PC 41:1

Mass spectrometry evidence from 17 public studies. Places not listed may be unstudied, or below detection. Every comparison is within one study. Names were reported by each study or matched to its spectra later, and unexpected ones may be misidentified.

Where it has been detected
- sciatic nerve (Mus musculus)  3 studies
- brain (Mus musculus)  2 studies
- blood plasma (Mus musculus)  2 studies
- kidney (Mus musculus)  2 studies
- bulb (Allium sativum)  1 study
- skeletal muscle (Danio rerio)  1 study
- blood plasma (Homo sapiens)  1 study
- Huh7 cells (Homo sapiens)  1 study
- 22Rv1 cells (Homo sapiens)  1 study
- leaf (Lactuca sativa)  1 study
- fruit (Malus domestica)  1 study
- brown adipose tissue (Mus musculus)  1 study
- ear skin (Mus musculus)  1 study
- retina (Mus musculus)  1 study
- dorsal root ganglion (Mus musculus)  1 study
- skeletal muscle (Mus musculus)  1 study
- liver (Mus musculus)  1 study
- leaf (Ocimum basilicum)  1 study
- blood plasma (Rattus norvegicus)  1 study
- supraspinatus muscle (Rattus norvegicus)  1 study
- distal colon (Rattus norvegicus)  1 study
- colon (Rattus norvegicus)  1 study
- intestinal neoplasm (Rattus norvegicus)  1 study
- blood serum (Rattus norvegicus)  1 study
- hippocampus (Rattus norvegicus)  1 study
- lung (Rattus norvegicus)  1 study

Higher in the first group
- left supraspinatus muscle of rats; 60 days after rotator cuff tear vs before tear: 4.8-fold (n=5)